# PFC0245c – Protein DOP1 homolog PFC0245c in Plasmodium falciparum

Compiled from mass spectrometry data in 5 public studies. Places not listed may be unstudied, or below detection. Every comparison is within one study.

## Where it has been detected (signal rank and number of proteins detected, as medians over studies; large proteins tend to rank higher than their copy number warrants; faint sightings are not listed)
- cultured cells | rank 740 of 3800 (2 studies, 290 to 1200)
- asexual blood stage (Plasmodium falciparum with Homo sapiens) | rank 1000 of 5900 (1 study)
- gametocytes | rank 1500 of 4300 (1 study)

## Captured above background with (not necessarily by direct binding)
- PhIL1-BirA-GFP with biotin vs wild-type 3D7 with biotin, in streptavidin pull-downs from Plasmodium falciparum PfPhIL1-BirA-GFP blood-stage parasites vs streptavidin pull-downs from Plasmodium falciparum 3D7 blood-stage parasites: 3.4-fold (n=2)
- PfSAMS-GFP-BirA pull-down vs wild-type NF54 control pull-down, in streptavidin pull-downs from schizont-stage Plasmodium falciparum NF54 parasites cultured in human erythrocytes: quantified only in PfSAMS BioID (n=3)